## Plasma adenine nucleotides at rest and at peak exercise in people with scleroderma at low risk of pulmonary hypertension

People with scleroderma (systemic sclerosis) who were judged to be at low risk of pulmonary hypertension gave blood at rest and again at peak exercise. Each sample was drawn directly into a stop solution that halts nucleotide breakdown, then processed to plasma. Extracellular ATP is released into blood by red cells and the vessel lining, where it acts on purinergic receptors and helps regulate blood flow. It is quickly broken down to ADP, AMP and adenosine.

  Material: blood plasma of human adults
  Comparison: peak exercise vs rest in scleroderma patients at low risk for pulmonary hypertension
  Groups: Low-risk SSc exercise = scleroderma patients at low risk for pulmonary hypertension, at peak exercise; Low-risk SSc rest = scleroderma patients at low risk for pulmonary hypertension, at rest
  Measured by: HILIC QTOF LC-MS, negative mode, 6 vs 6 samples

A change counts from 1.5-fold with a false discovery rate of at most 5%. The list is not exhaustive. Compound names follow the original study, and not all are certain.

Of 5 compounds compared, none was higher and 1 lower in “Low-risk SSc exercise” than in “Low-risk SSc rest”.

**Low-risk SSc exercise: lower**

| compound | fold | consistent replicates |
| --- | --- | --- |
| ATP | 1.8x | 6/6 |

ATP differs, with less in plasma at peak exercise than at rest. Only a handful of purines were measured. Plasma ATP is also sensitive to how blood is drawn and handled, including red-cell damage, so this difference should be read with caution.